**Zinc finger CCCH domain-containing protein 40 (Tb927.10.14950) in Trypanosoma brucei**

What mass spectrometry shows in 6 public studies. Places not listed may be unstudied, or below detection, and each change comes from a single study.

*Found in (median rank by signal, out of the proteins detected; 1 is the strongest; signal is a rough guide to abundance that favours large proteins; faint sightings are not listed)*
- bloodstream form: no. 1100 of 3900 (1 study)
- cultured cells: no. 1100 of 3700 (4 studies, 620 to 1500)

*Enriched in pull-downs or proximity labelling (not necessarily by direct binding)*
- streptavidin pull-downs from soluble fraction of Trypanosoma brucei procyclic cells | Y14-TurboID pull-down vs parental control | 120x (n=2)